Title: Arhgef37 (Rho guanine nucleotide exchange factor 37), Mus musculus

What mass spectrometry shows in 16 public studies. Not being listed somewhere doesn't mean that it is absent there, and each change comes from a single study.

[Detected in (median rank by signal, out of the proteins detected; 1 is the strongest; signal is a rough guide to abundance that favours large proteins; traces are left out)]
• spinal cord macrophages; rank 1200 of 8400 (1 study)
• bone marrow monocytes; rank 1300 of 4100 (1 study)
• bone marrow inflammatory monocytes; rank 2300 of 6700 (1 study)
• blood myeloid cells; rank 3400 of 6000 (1 study)
• paw skin; rank 3700 of 6900 (2 studies, 3600 to 3900)
• peritoneal macrophages; rank 4100 of 6800 (1 study)
• intestine; rank 4600 of 8000 (1 study)
• liver; rank 5600 of 8600 (3 studies, 4100 to 5800)
• kidney glomerulus; rank 5800 of 8800 (1 study)
• kidney; rank 7100 of 11000 (1 study)

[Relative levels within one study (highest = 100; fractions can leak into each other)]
• paw skin 100, sciatic nerve 44, dorsal root ganglion 13, dorsal spinal cord 10

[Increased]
• DSS colitis day 80 vs healthy, in decellularized extracellular matrix of colon from mice: 1.8x (n=5)
• Foxn1 overexpression vs GFP control, both in normoxia, in cultured mouse keratinocytes co-cultured with dermal fibroblasts: 1.7x
• hepatocyte Tsc1 knockout vs wild type, in livers of adult female mice after 24 h fasting: 1.5x (n=4)

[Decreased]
• chronic inflammation vs control, in CD11b-low precursors, in Ly6C-high CD11b-low monocytes (homeostatic osteoclast precursors) sorted from bone marrow of mice: 4.1x (n=4)
• spared nerve injury vs sham surgery, 14 days after, in sciatic nerve of 4-week-old male mice: 1.5x (n=6)

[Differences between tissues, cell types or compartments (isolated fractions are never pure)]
• CD11b-high vs CD11b-low precursors, both from control mice, in Mus musculus bone marrow monocytes: 3.1x higher (n=4)